Pseudomonas aeruginosa hpcD – 5-carboxymethyl-2-hydroxymuconate isomerase [Q9HWQ6]

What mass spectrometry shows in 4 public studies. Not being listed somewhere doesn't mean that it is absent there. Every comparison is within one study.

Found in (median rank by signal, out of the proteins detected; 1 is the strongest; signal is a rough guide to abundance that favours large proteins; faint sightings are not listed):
pellicle biofilm	no. 1200 of 1800 (1 study)
cultured cells	no. 2500 of 4000 (2 studies, 2500 to 2600)

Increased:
Pseudomonas aeruginosa UCBPP-PA14 cells in MOPS minimal medium | nutrient-replete growth vs 48 h nitrogen starvation | 1.8-fold (n=4)